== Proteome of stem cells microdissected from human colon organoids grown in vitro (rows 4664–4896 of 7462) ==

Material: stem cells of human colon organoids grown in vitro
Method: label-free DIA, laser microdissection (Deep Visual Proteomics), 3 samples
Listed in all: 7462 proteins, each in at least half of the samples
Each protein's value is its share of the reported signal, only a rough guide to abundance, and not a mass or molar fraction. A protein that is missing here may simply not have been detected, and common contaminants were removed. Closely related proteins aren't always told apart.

{"Gene": "FAM168A", "Name": "Protein FAM168A", "Share (ppm)": 20, "Seen in": "3/3"}
{"Gene": "PRCC", "Name": "Proline-rich protein PRCC", "Share (ppm)": 20, "Seen in": "3/3"}
{"Gene": "NPNT", "Name": "Nephronectin", "Share (ppm)": 20, "Seen in": "3/3"}
{"Gene": "NOS3", "Name": "Nitric oxide synthase 3", "Share (ppm)": 20, "Seen in": "3/3"}
{"Gene": "FNBP4", "Name": "Formin-binding protein 4", "Share (ppm)": 20, "Seen in": "3/3"}
{"Gene": "PHIP", "Name": "PH-interacting protein", "Share (ppm)": 20, "Seen in": "3/3"}
{"Gene": "ADAM15", "Name": "Disintegrin and metalloproteinase domain-containing protein 15", "Share (ppm)": 20, "Seen in": "3/3"}
{"Gene": "RNF128", "Name": "E3 ubiquitin-protein ligase RNF128", "Share (ppm)": 20, "Seen in": "3/3"}
{"Gene": "PCSK5", "Name": "Proprotein convertase subtilisin/kexin type 5", "Share (ppm)": 20, "Seen in": "3/3"}
{"Gene": "GTPBP10", "Name": "GTP-binding protein 10", "Share (ppm)": 20, "Seen in": "3/3"}
{"Gene": "TYK2", "Name": "Non-receptor tyrosine-protein kinase TYK2", "Share (ppm)": 20, "Seen in": "3/3"}
{"Gene": "CDC27", "Name": "Cell division cycle protein 27 homolog", "Share (ppm)": 20, "Seen in": "3/3"}
{"Gene": "SPG7", "Name": "Mitochondrial inner membrane m-AAA protease component paraplegin", "Share (ppm)": 20, "Seen in": "3/3"}
{"Gene": "OTOP2", "Name": "Proton channel OTOP2", "Share (ppm)": 20, "Seen in": "3/3"}
{"Gene": "RIMOC1", "Name": "RAB7A-interacting MON1-CCZ1 complex subunit 1", "Share (ppm)": 20, "Seen in": "3/3"}
{"Gene": "KDM5B", "Name": "Lysine-specific demethylase 5B", "Share (ppm)": 20, "Seen in": "3/3"}
{"Gene": "FAM83D", "Name": "Protein FAM83D", "Share (ppm)": 20, "Seen in": "3/3"}
{"Gene": "UBE2Q1", "Name": "Ubiquitin-conjugating enzyme E2 Q1", "Share (ppm)": 20, "Seen in": "3/3"}
{"Gene": "DPP4", "Name": "Dipeptidyl peptidase 4", "Share (ppm)": 20, "Seen in": "3/3"}
{"Gene": "POLG", "Name": "DNA polymerase subunit gamma-1", "Share (ppm)": 20, "Seen in": "3/3"}
{"Gene": "NFKBIB", "Name": "NF-kappa-B inhibitor beta", "Share (ppm)": 20, "Seen in": "3/3"}
{"Gene": "MON2", "Name": "Protein MON2 homolog", "Share (ppm)": 20, "Seen in": "3/3"}
{"Gene": "CWC22", "Name": "Pre-mRNA-splicing factor CWC22 homolog", "Share (ppm)": 20, "Seen in": "3/3"}
{"Gene": "ACSM3", "Name": "Acyl-coenzyme A synthetase ACSM3, mitochondrial", "Share (ppm)": 20, "Seen in": "3/3"}
{"Gene": "PHLDB1", "Name": "Pleckstrin homology-like domain family B member 1", "Share (ppm)": 20, "Seen in": "3/3"}
{"Gene": "AFAP1L2", "Name": "Actin filament-associated protein 1-like 2", "Share (ppm)": 20, "Seen in": "3/3"}
{"Gene": "PREPL", "Name": "Prolyl endopeptidase-like", "Share (ppm)": 20, "Seen in": "3/3"}
{"Gene": "STK10", "Name": "Serine/threonine-protein kinase 10", "Share (ppm)": 20, "Seen in": "3/3"}
{"Gene": "MYO9B", "Name": "Unconventional myosin-IXb", "Share (ppm)": 20, "Seen in": "3/3"}
{"Gene": "COL9A1", "Name": "Collagen alpha-1(IX) chain", "Share (ppm)": 19, "Seen in": "3/3"}
{"Gene": "DUSP12", "Name": "Dual specificity protein phosphatase 12", "Share (ppm)": 19, "Seen in": "3/3"}
{"Gene": "RBM5", "Name": "RNA-binding protein 5", "Share (ppm)": 19, "Seen in": "3/3"}
{"Gene": "LIPG", "Name": "Endothelial lipase", "Share (ppm)": 19, "Seen in": "3/3"}
{"Gene": "UVRAG", "Name": "UV radiation resistance-associated gene protein", "Share (ppm)": 19, "Seen in": "3/3"}
{"Gene": "SRR", "Name": "Serine racemase", "Share (ppm)": 19, "Seen in": "3/3"}
{"Gene": "MICU1", "Name": "Calcium uptake protein 1, mitochondrial", "Share (ppm)": 19, "Seen in": "3/3"}
{"Gene": "RIDA", "Name": "2-iminobutanoate/2-iminopropanoate deaminase", "Share (ppm)": 19, "Seen in": "3/3"}
{"Gene": "GBP2", "Name": "Guanylate-binding protein 2", "Share (ppm)": 19, "Seen in": "3/3"}
{"Gene": "MTPAP", "Name": "Poly(A) RNA polymerase, mitochondrial", "Share (ppm)": 19, "Seen in": "3/3"}
{"Gene": "SDR9C7", "Name": "Short-chain dehydrogenase/reductase family 9C member 7", "Share (ppm)": 19, "Seen in": "3/3"}
{"Gene": "ANK2", "Name": "Ankyrin-2", "Share (ppm)": 19, "Seen in": "3/3"}
{"Gene": "POLR1F", "Name": "DNA-directed RNA polymerase I subunit RPA43", "Share (ppm)": 19, "Seen in": "3/3"}
{"Gene": "TUBGCP4", "Name": "Gamma-tubulin complex component 4", "Share (ppm)": 19, "Seen in": "3/3"}
{"Gene": "ATP5MJ", "Name": "ATP synthase F(0) complex subunit j, mitochondrial", "Share (ppm)": 19, "Seen in": "3/3"}
{"Gene": "SLC39A4", "Name": "Zinc transporter ZIP4", "Share (ppm)": 19, "Seen in": "2/3"}
{"Gene": "ZMYM4", "Name": "Zinc finger MYM-type protein 4", "Share (ppm)": 19, "Seen in": "3/3"}
{"Gene": "VRK2", "Name": "Serine/threonine-protein kinase VRK2", "Share (ppm)": 19, "Seen in": "3/3"}
{"Gene": "INTS10", "Name": "Integrator complex subunit 10", "Share (ppm)": 19, "Seen in": "3/3"}
{"Gene": "OXSM", "Name": "3-oxoacyl-[acyl-carrier-protein] synthase, mitochondrial", "Share (ppm)": 19, "Seen in": "3/3"}
{"Gene": "POLR1G", "Name": "DNA-directed RNA polymerase I subunit RPA34", "Share (ppm)": 19, "Seen in": "3/3"}
{"Gene": "DHX33", "Name": "ATP-dependent RNA helicase DHX33", "Share (ppm)": 19, "Seen in": "3/3"}
{"Gene": "EHBP1L1", "Name": "EH domain-binding protein 1-like protein 1", "Share (ppm)": 19, "Seen in": "3/3"}
{"Gene": "IQGAP2", "Name": "Ras GTPase-activating-like protein IQGAP2", "Share (ppm)": 19, "Seen in": "3/3"}
{"Gene": "TMC4", "Name": "Voltage-gated chloride channel TMC4", "Share (ppm)": 19, "Seen in": "3/3"}
{"Gene": "MORC3", "Name": "MORC family CW-type zinc finger protein 3", "Share (ppm)": 19, "Seen in": "3/3"}
{"Gene": "ENGASE", "Name": "Cytosolic endo-beta-N-acetylglucosaminidase", "Share (ppm)": 19, "Seen in": "3/3"}
{"Gene": "POGZ", "Name": "Pogo transposable element with ZNF domain", "Share (ppm)": 19, "Seen in": "3/3"}
{"Gene": "PHF14", "Name": "PHD finger protein 14", "Share (ppm)": 19, "Seen in": "3/3"}
{"Gene": "POLRMT", "Name": "DNA-directed RNA polymerase, mitochondrial", "Share (ppm)": 19, "Seen in": "3/3"}
{"Gene": "WDR37", "Name": "WD repeat-containing protein 37", "Share (ppm)": 19, "Seen in": "3/3"}
{"Gene": "RPTOR", "Name": "Regulatory-associated protein of mTOR", "Share (ppm)": 19, "Seen in": "3/3"}
{"Gene": "ZFAND6", "Name": "AN1-type zinc finger protein 6", "Share (ppm)": 19, "Seen in": "3/3"}
{"Gene": "DNAJB12", "Name": "DnaJ homolog subfamily B member 12", "Share (ppm)": 19, "Seen in": "3/3"}
{"Gene": "BTD", "Name": "Biotinidase", "Share (ppm)": 19, "Seen in": "2/3"}
{"Gene": "C1GALT1", "Name": "Glycoprotein-N-acetylgalactosamine 3-beta-galactosyltransferase 1", "Share (ppm)": 19, "Seen in": "3/3"}
{"Gene": "VEGFA", "Name": "Vascular endothelial growth factor A, long form", "Share (ppm)": 19, "Seen in": "2/3"}
{"Gene": "CWC25", "Name": "Pre-mRNA-splicing factor CWC25 homolog", "Share (ppm)": 19, "Seen in": "3/3"}
{"Gene": "KDM4A", "Name": "Lysine-specific demethylase 4A", "Share (ppm)": 19, "Seen in": "3/3"}
{"Gene": "LUM", "Name": "Lumican", "Share (ppm)": 19, "Seen in": "3/3"}
{"Gene": "NUBP1", "Name": "Cytosolic Fe-S cluster assembly factor NUBP1", "Share (ppm)": 19, "Seen in": "3/3"}
{"Gene": "VWA1", "Name": "von Willebrand factor A domain-containing protein 1", "Share (ppm)": 19, "Seen in": "3/3"}
{"Gene": "TDP1", "Name": "Tyrosyl-DNA phosphodiesterase 1", "Share (ppm)": 19, "Seen in": "3/3"}
{"Gene": "ACTR10", "Name": "Actin-related protein 10", "Share (ppm)": 19, "Seen in": "3/3"}
{"Gene": "UBE2G1", "Name": "Ubiquitin-conjugating enzyme E2 G1", "Share (ppm)": 19, "Seen in": "3/3"}
{"Gene": "ABCC4", "Name": "ATP-binding cassette sub-family C member 4", "Share (ppm)": 19, "Seen in": "3/3"}
{"Gene": "BTAF1", "Name": "TATA-binding protein-associated factor 172", "Share (ppm)": 19, "Seen in": "3/3"}
{"Gene": "BRD3", "Name": "Bromodomain-containing protein 3", "Share (ppm)": 19, "Seen in": "3/3"}
{"Gene": "TASOR", "Name": "Protein TASOR", "Share (ppm)": 19, "Seen in": "3/3"}
{"Gene": "RAB11FIP1", "Name": "Rab11 family-interacting protein 1", "Share (ppm)": 19, "Seen in": "3/3"}
{"Gene": "DHX29", "Name": "ATP-dependent RNA helicase DHX29", "Share (ppm)": 19, "Seen in": "3/3"}
{"Gene": "CAMK1D", "Name": "Calcium/calmodulin-dependent protein kinase type 1D", "Share (ppm)": 19, "Seen in": "3/3"}
{"Gene": "MED16", "Name": "Mediator of RNA polymerase II transcription subunit 16", "Share (ppm)": 19, "Seen in": "3/3"}
{"Gene": "DHX40", "Name": "Probable ATP-dependent RNA helicase DHX40", "Share (ppm)": 19, "Seen in": "3/3"}
{"Gene": "PPP3CB", "Name": "Serine/threonine-protein phosphatase 2B catalytic subunit beta isoform", "Share (ppm)": 19, "Seen in": "3/3"}
{"Gene": "ZC3H7B", "Name": "Zinc finger CCCH domain-containing protein 7B", "Share (ppm)": 19, "Seen in": "3/3"}
{"Gene": "BLOC1S5", "Name": "Biogenesis of lysosome-related organelles complex 1 subunit 5", "Share (ppm)": 19, "Seen in": "3/3"}
{"Gene": "DNTTIP1", "Name": "Deoxynucleotidyltransferase terminal-interacting protein 1", "Share (ppm)": 19, "Seen in": "3/3"}
{"Gene": "KAT8", "Name": "Histone acetyltransferase KAT8", "Share (ppm)": 19, "Seen in": "3/3"}
{"Gene": "TMEM45B", "Name": "Transmembrane protein 45B", "Share (ppm)": 19, "Seen in": "3/3"}
{"Gene": "INPP1", "Name": "Inositol polyphosphate 1-phosphatase", "Share (ppm)": 19, "Seen in": "3/3"}
{"Gene": "RING1", "Name": "E3 ubiquitin-protein ligase RING1", "Share (ppm)": 19, "Seen in": "3/3"}
{"Gene": "VEZF1", "Name": "Vascular endothelial zinc finger 1", "Share (ppm)": 19, "Seen in": "3/3"}
{"Gene": "PCP4", "Name": "Calmodulin regulator protein PCP4", "Share (ppm)": 19, "Seen in": "3/3"}
{"Gene": "KHK", "Name": "Ketohexokinase", "Share (ppm)": 19, "Seen in": "3/3"}
{"Gene": "RNASEH2B", "Name": "Ribonuclease H2 subunit B", "Share (ppm)": 19, "Seen in": "3/3"}
{"Gene": "EEF1AKMT4-ECE2", "Name": "EEF1AKMT4-ECE2 readthrough transcript protein", "Share (ppm)": 19, "Seen in": "3/3"}
{"Gene": "KNSTRN", "Name": "Small kinetochore-associated protein", "Share (ppm)": 19, "Seen in": "3/3"}
{"Gene": "VRK3", "Name": "Serine/threonine-protein kinase VRK3", "Share (ppm)": 19, "Seen in": "3/3"}
{"Gene": "CDK5RAP2", "Name": "CDK5 regulatory subunit-associated protein 2", "Share (ppm)": 19, "Seen in": "3/3"}
{"Gene": "BCL9L", "Name": "B-cell CLL/lymphoma 9-like protein", "Share (ppm)": 19, "Seen in": "3/3"}
{"Gene": "KIF23", "Name": "Kinesin-like protein KIF23", "Share (ppm)": 19, "Seen in": "3/3"}
{"Gene": "FAM3B", "Name": "Protein FAM3B", "Share (ppm)": 19, "Seen in": "3/3"}
{"Gene": "BCL2L13", "Name": "Bcl-2-like protein 13", "Share (ppm)": 19, "Seen in": "3/3"}
{"Gene": "REPIN1", "Name": "DNA-binding protein REPIN1", "Share (ppm)": 19, "Seen in": "3/3"}
{"Gene": "TERF2", "Name": "Telomeric repeat-binding factor 2", "Share (ppm)": 19, "Seen in": "3/3"}
{"Gene": "TMEM41A", "Name": "Transmembrane protein 41A", "Share (ppm)": 19, "Seen in": "3/3"}
{"Gene": "MTRES1", "Name": "Mitochondrial transcription rescue factor 1", "Share (ppm)": 19, "Seen in": "3/3"}
{"Gene": "ANKRD54", "Name": "Ankyrin repeat domain-containing protein 54", "Share (ppm)": 19, "Seen in": "3/3"}
{"Gene": "DCUN1D1", "Name": "DCN1-like protein 1", "Share (ppm)": 19, "Seen in": "3/3"}
{"Gene": "KLHDC4", "Name": "Kelch domain-containing protein 4", "Share (ppm)": 19, "Seen in": "3/3"}
{"Gene": "AKR1C2", "Name": "Aldo-keto reductase family 1 member C2", "Share (ppm)": 19, "Seen in": "3/3"}
{"Gene": "SMARCA1", "Name": "SWI/SNF-related matrix-associated actin-dependent regulator of chromatin subfamily A member 1", "Share (ppm)": 19, "Seen in": "3/3"}
{"Gene": "COMTD1", "Name": "Catechol O-methyltransferase domain-containing protein 1", "Share (ppm)": 19, "Seen in": "3/3"}
{"Gene": "TBC1D10A", "Name": "TBC1 domain family member 10A", "Share (ppm)": 19, "Seen in": "3/3"}
{"Gene": "MARVELD2", "Name": "MARVEL domain-containing protein 2", "Share (ppm)": 19, "Seen in": "3/3"}
{"Gene": "QRSL1", "Name": "Glutamyl-tRNA(Gln) amidotransferase subunit A, mitochondrial", "Share (ppm)": 19, "Seen in": "3/3"}
{"Gene": "EPS8L1", "Name": "Epidermal growth factor receptor kinase substrate 8-like protein 1", "Share (ppm)": 19, "Seen in": "3/3"}
{"Gene": "MAST2", "Name": "Microtubule-associated serine/threonine-protein kinase 2", "Share (ppm)": 19, "Seen in": "3/3"}
{"Gene": "NUSAP1", "Name": "Nucleolar and spindle-associated protein 1", "Share (ppm)": 19, "Seen in": "3/3"}
{"Gene": "MADD", "Name": "MAP kinase-activating death domain protein", "Share (ppm)": 19, "Seen in": "3/3"}
{"Gene": "SEPTIN6", "Name": "Septin-6", "Share (ppm)": 19, "Seen in": "3/3"}
{"Gene": "ZFAND1", "Name": "AN1-type zinc finger protein 1", "Share (ppm)": 19, "Seen in": "3/3"}
{"Gene": "NPEPL1", "Name": "Probable aminopeptidase NPEPL1", "Share (ppm)": 19, "Seen in": "3/3"}
{"Gene": "NKTR", "Name": "NK-tumor recognition protein", "Share (ppm)": 19, "Seen in": "3/3"}
{"Gene": "PBLD", "Name": "Phenazine biosynthesis-like domain-containing protein", "Share (ppm)": 19, "Seen in": "3/3"}
{"Gene": "BUD31", "Name": "Protein BUD31 homolog", "Share (ppm)": 19, "Seen in": "3/3"}
{"Gene": "UBIAD1", "Name": "UbiA prenyltransferase domain-containing protein 1", "Share (ppm)": 19, "Seen in": "3/3"}
{"Gene": "TRPT1", "Name": "tRNA 2'-phosphotransferase 1", "Share (ppm)": 19, "Seen in": "3/3"}
{"Gene": "STX5", "Name": "Syntaxin-5", "Share (ppm)": 19, "Seen in": "3/3"}
{"Gene": "LPXN", "Name": "Leupaxin", "Share (ppm)": 19, "Seen in": "3/3"}
{"Gene": "TLE5", "Name": "TLE family member 5", "Share (ppm)": 19, "Seen in": "3/3"}
{"Gene": "WASHC2A", "Name": "WASH complex subunit 2A", "Share (ppm)": 19, "Seen in": "3/3"}
{"Gene": "SLC38A10", "Name": "Solute carrier family 38 member 10", "Share (ppm)": 19, "Seen in": "3/3"}
{"Gene": "STAG1", "Name": "Cohesin subunit SA-1", "Share (ppm)": 19, "Seen in": "3/3"}
{"Gene": "ABHD6", "Name": "Monoacylglycerol lipase ABHD6", "Share (ppm)": 19, "Seen in": "3/3"}
{"Gene": "FANCI", "Name": "Fanconi anemia group I protein", "Share (ppm)": 19, "Seen in": "3/3"}
{"Gene": "RAD1", "Name": "Cell cycle checkpoint protein RAD1", "Share (ppm)": 19, "Seen in": "3/3"}
{"Gene": "BICDL2", "Name": "BICD family-like cargo adapter 2", "Share (ppm)": 19, "Seen in": "3/3"}
{"Gene": "PPP4R3B", "Name": "Serine/threonine-protein phosphatase 4 regulatory subunit 3B", "Share (ppm)": 19, "Seen in": "3/3"}
{"Gene": "TRIM4", "Name": "E3 ubiquitin-protein ligase TRIM4", "Share (ppm)": 19, "Seen in": "3/3"}
{"Gene": "KIF1B", "Name": "Kinesin-like protein KIF1B", "Share (ppm)": 19, "Seen in": "3/3"}
{"Gene": "MAB21L4", "Name": "Protein mab-21-like 4", "Share (ppm)": 19, "Seen in": "3/3"}
{"Gene": "CTSZ", "Name": "Cathepsin Z", "Share (ppm)": 19, "Seen in": "3/3"}
{"Gene": "GOLT1B", "Name": "Vesicle transport protein GOT1B", "Share (ppm)": 19, "Seen in": "3/3"}
{"Gene": "YTHDC2", "Name": "3'-5' RNA helicase YTHDC2", "Share (ppm)": 19, "Seen in": "3/3"}
{"Gene": "VAV2", "Name": "Guanine nucleotide exchange factor VAV2", "Share (ppm)": 19, "Seen in": "3/3"}
{"Gene": "GTF2E2", "Name": "Transcription initiation factor IIE subunit beta", "Share (ppm)": 19, "Seen in": "3/3"}
{"Gene": "SEMG1", "Name": "Semenogelin-1", "Share (ppm)": 19, "Seen in": "3/3"}
{"Gene": "FAM83G", "Name": "Protein FAM83G", "Share (ppm)": 19, "Seen in": "3/3"}
{"Gene": "MSRB2", "Name": "Methionine-R-sulfoxide reductase B2, mitochondrial", "Share (ppm)": 19, "Seen in": "3/3"}
{"Gene": "PDLIM4", "Name": "PDZ and LIM domain protein 4", "Share (ppm)": 19, "Seen in": "3/3"}
{"Gene": "HEATR5B", "Name": "HEAT repeat-containing protein 5B", "Share (ppm)": 19, "Seen in": "3/3"}
{"Gene": "TIMM10", "Name": "Mitochondrial import inner membrane translocase subunit Tim10", "Share (ppm)": 19, "Seen in": "3/3"}
{"Gene": "MOB3A", "Name": "MOB kinase activator 3A", "Share (ppm)": 19, "Seen in": "3/3"}
{"Gene": "CTSH", "Name": "Pro-cathepsin H", "Share (ppm)": 19, "Seen in": "3/3"}
{"Gene": "GMPR", "Name": "GMP reductase 1", "Share (ppm)": 19, "Seen in": "3/3"}
{"Gene": "ASB9", "Name": "Ankyrin repeat and SOCS box protein 9", "Share (ppm)": 19, "Seen in": "3/3"}
{"Gene": "NARF", "Name": "Nuclear prelamin A recognition factor", "Share (ppm)": 19, "Seen in": "3/3"}
{"Gene": "KALRN", "Name": "Kalirin", "Share (ppm)": 19, "Seen in": "3/3"}
{"Gene": "AFG1L", "Name": "AFG1-like ATPase", "Share (ppm)": 19, "Seen in": "3/3"}
{"Gene": "SHANK2", "Name": "SH3 and multiple ankyrin repeat domains protein 2", "Share (ppm)": 19, "Seen in": "3/3"}
{"Gene": "SMARCD1", "Name": "SWI/SNF-related matrix-associated actin-dependent regulator of chromatin subfamily D member 1", "Share (ppm)": 19, "Seen in": "3/3"}
{"Gene": "POLR2F", "Name": "DNA-directed RNA polymerases I, II, and III subunit RPABC2", "Share (ppm)": 19, "Seen in": "3/3"}
{"Gene": "PMF1", "Name": "Polyamine-modulated factor 1", "Share (ppm)": 19, "Seen in": "3/3"}
{"Gene": "RBM15B", "Name": "Putative RNA-binding protein 15B", "Share (ppm)": 18, "Seen in": "3/3"}
{"Gene": "PGAP1", "Name": "GPI inositol-deacylase", "Share (ppm)": 18, "Seen in": "3/3"}
{"Gene": "GABARAP", "Name": "Gamma-aminobutyric acid receptor-associated protein", "Share (ppm)": 18, "Seen in": "3/3"}
{"Gene": "BRIP1", "Name": "Fanconi anemia group J protein", "Share (ppm)": 18, "Seen in": "3/3"}
{"Gene": "SDHAF2", "Name": "Succinate dehydrogenase assembly factor 2, mitochondrial", "Share (ppm)": 18, "Seen in": "2/3"}
{"Gene": "ARID1B", "Name": "AT-rich interactive domain-containing protein 1B", "Share (ppm)": 18, "Seen in": "3/3"}
{"Gene": "TMEM128", "Name": "Transmembrane protein 128", "Share (ppm)": 18, "Seen in": "3/3"}
{"Gene": "DPP9", "Name": "Dipeptidyl peptidase 9", "Share (ppm)": 18, "Seen in": "3/3"}
{"Gene": "YIPF6", "Name": "Protein YIPF6", "Share (ppm)": 18, "Seen in": "3/3"}
{"Gene": "DHX8", "Name": "ATP-dependent RNA helicase DHX8", "Share (ppm)": 18, "Seen in": "3/3"}
{"Gene": "PRKCI", "Name": "Protein kinase C iota type", "Share (ppm)": 18, "Seen in": "3/3"}
{"Gene": "TAF2", "Name": "Transcription initiation factor TFIID subunit 2", "Share (ppm)": 18, "Seen in": "3/3"}
{"Gene": "HSPA12A", "Name": "Heat shock 70 kDa protein 12A", "Share (ppm)": 18, "Seen in": "3/3"}
{"Gene": "CHEK2", "Name": "Serine/threonine-protein kinase Chk2", "Share (ppm)": 18, "Seen in": "3/3"}
{"Gene": "SEPSECS", "Name": "O-phosphoseryl-tRNA(Sec) selenium transferase", "Share (ppm)": 18, "Seen in": "3/3"}
{"Gene": "GIT2", "Name": "ARF GTPase-activating protein GIT2", "Share (ppm)": 18, "Seen in": "3/3"}
{"Gene": "NID2", "Name": "Nidogen-2", "Share (ppm)": 18, "Seen in": "3/3"}
{"Gene": "ZNF800", "Name": "Zinc finger protein 800", "Share (ppm)": 18, "Seen in": "3/3"}
{"Gene": "ERAL1", "Name": "GTPase Era, mitochondrial", "Share (ppm)": 18, "Seen in": "3/3"}
{"Gene": "CIAO3", "Name": "Cytosolic iron-sulfur assembly component 3", "Share (ppm)": 18, "Seen in": "3/3"}
{"Gene": "TRIM32", "Name": "E3 ubiquitin-protein ligase TRIM32", "Share (ppm)": 18, "Seen in": "3/3"}
{"Gene": "SLC4A1AP", "Name": "Kanadaptin", "Share (ppm)": 18, "Seen in": "3/3"}
{"Gene": "CENPC", "Name": "Centromere protein C", "Share (ppm)": 18, "Seen in": "3/3"}
{"Gene": "ALAD", "Name": "Delta-aminolevulinic acid dehydratase", "Share (ppm)": 18, "Seen in": "3/3"}
{"Gene": "C8orf82", "Name": "UPF0598 protein C8orf82", "Share (ppm)": 18, "Seen in": "3/3"}
{"Gene": "FLYWCH2", "Name": "FLYWCH family member 2", "Share (ppm)": 18, "Seen in": "3/3"}
{"Gene": "RDH10", "Name": "Retinol dehydrogenase 10", "Share (ppm)": 18, "Seen in": "3/3"}
{"Gene": "C1S", "Name": "Complement C1s subcomponent", "Share (ppm)": 18, "Seen in": "3/3"}
{"Gene": "NTHL1", "Name": "Endonuclease III-like protein 1", "Share (ppm)": 18, "Seen in": "3/3"}
{"Gene": "SPAST", "Name": "Spastin", "Share (ppm)": 18, "Seen in": "3/3"}
{"Gene": "CPSF4", "Name": "Cleavage and polyadenylation specificity factor subunit 4", "Share (ppm)": 18, "Seen in": "3/3"}
{"Gene": "MSTO1", "Name": "Protein misato homolog 1", "Share (ppm)": 18, "Seen in": "3/3"}
{"Gene": "ITSN2", "Name": "Intersectin-2", "Share (ppm)": 18, "Seen in": "3/3"}
{"Gene": "CLK3", "Name": "Dual specificity protein kinase CLK3", "Share (ppm)": 18, "Seen in": "3/3"}
{"Gene": "SRCIN1", "Name": "SRC kinase signaling inhibitor 1", "Share (ppm)": 18, "Seen in": "3/3"}
{"Gene": "SOS1", "Name": "Son of sevenless homolog 1", "Share (ppm)": 18, "Seen in": "3/3"}
{"Gene": "NUDT3", "Name": "Diphosphoinositol polyphosphate phosphohydrolase 1", "Share (ppm)": 18, "Seen in": "3/3"}
{"Gene": "APAF1", "Name": "Apoptotic protease-activating factor 1", "Share (ppm)": 18, "Seen in": "3/3"}
{"Gene": "ZNF292", "Name": "Zinc finger protein 292", "Share (ppm)": 18, "Seen in": "3/3"}
{"Gene": "NIP7", "Name": "60S ribosome subunit biogenesis protein NIP7 homolog", "Share (ppm)": 18, "Seen in": "3/3"}
{"Gene": "FBRSL1", "Name": "Fibrosin-1-like protein", "Share (ppm)": 18, "Seen in": "3/3"}
{"Gene": "CDKN1B", "Name": "Cyclin-dependent kinase inhibitor 1B", "Share (ppm)": 18, "Seen in": "3/3"}
{"Gene": "ECD", "Name": "Protein ecdysoneless homolog", "Share (ppm)": 18, "Seen in": "3/3"}
{"Gene": "XIAP", "Name": "E3 ubiquitin-protein ligase XIAP", "Share (ppm)": 18, "Seen in": "3/3"}
{"Gene": "KIF2C", "Name": "Kinesin-like protein KIF2C", "Share (ppm)": 18, "Seen in": "3/3"}
{"Gene": "KDM3A", "Name": "Lysine-specific demethylase 3A", "Share (ppm)": 18, "Seen in": "3/3"}
{"Gene": "AGA", "Name": "N(4)-(beta-N-acetylglucosaminyl)-L-asparaginase", "Share (ppm)": 18, "Seen in": "2/3"}
{"Gene": "PDLIM2", "Name": "PDZ and LIM domain protein 2", "Share (ppm)": 18, "Seen in": "3/3"}
{"Gene": "MTA3", "Name": "Metastasis-associated protein MTA3", "Share (ppm)": 18, "Seen in": "3/3"}
{"Gene": "MICALL1", "Name": "MICAL-like protein 1", "Share (ppm)": 18, "Seen in": "3/3"}
{"Gene": "NUDT15", "Name": "Nucleotide triphosphate diphosphatase NUDT15", "Share (ppm)": 18, "Seen in": "3/3"}
{"Gene": "PHRF1", "Name": "PHD and RING finger domain-containing protein 1", "Share (ppm)": 18, "Seen in": "3/3"}
{"Gene": "ZAP70", "Name": "Tyrosine-protein kinase ZAP-70", "Share (ppm)": 18, "Seen in": "3/3"}
{"Gene": "PHACTR4", "Name": "Phosphatase and actin regulator 4", "Share (ppm)": 18, "Seen in": "3/3"}
{"Gene": "ADGRA3", "Name": "Adhesion G protein-coupled receptor A3", "Share (ppm)": 18, "Seen in": "3/3"}
{"Gene": "PPP1R9A", "Name": "Neurabin-1", "Share (ppm)": 18, "Seen in": "3/3"}
{"Gene": "TRMT1L", "Name": "tRNA (guanine(27)-N(2))-dimethyltransferase", "Share (ppm)": 18, "Seen in": "3/3"}
{"Gene": "HLA-DQB1", "Name": "HLA class II histocompatibility antigen, DQ beta 1 chain", "Share (ppm)": 18, "Seen in": "2/3"}
{"Gene": "PHF23", "Name": "PHD finger protein 23", "Share (ppm)": 18, "Seen in": "3/3"}
{"Gene": "ATP10B", "Name": "Phospholipid-transporting ATPase VB", "Share (ppm)": 18, "Seen in": "3/3"}
{"Gene": "SLC26A6", "Name": "Solute carrier family 26 member 6", "Share (ppm)": 18, "Seen in": "3/3"}
{"Gene": "NDUFAF1", "Name": "Complex I intermediate-associated protein 30, mitochondrial", "Share (ppm)": 18, "Seen in": "3/3"}
{"Gene": "CEP76", "Name": "Centrosomal protein of 76 kDa", "Share (ppm)": 18, "Seen in": "3/3"}
{"Gene": "DYRK1A", "Name": "Dual specificity tyrosine-phosphorylation-regulated kinase 1A", "Share (ppm)": 18, "Seen in": "3/3"}
{"Gene": "ZNF787", "Name": "Zinc finger protein 787", "Share (ppm)": 18, "Seen in": "3/3"}
{"Gene": "TMCO4", "Name": "Transmembrane and coiled-coil domain-containing protein 4", "Share (ppm)": 18, "Seen in": "3/3"}
{"Gene": "MRPS17", "Name": "Small ribosomal subunit protein uS17m", "Share (ppm)": 18, "Seen in": "3/3"}
{"Gene": "ANAPC10", "Name": "Anaphase-promoting complex subunit 10", "Share (ppm)": 18, "Seen in": "3/3"}
{"Gene": "C2orf72", "Name": "Uncharacterized protein C2orf72", "Share (ppm)": 18, "Seen in": "3/3"}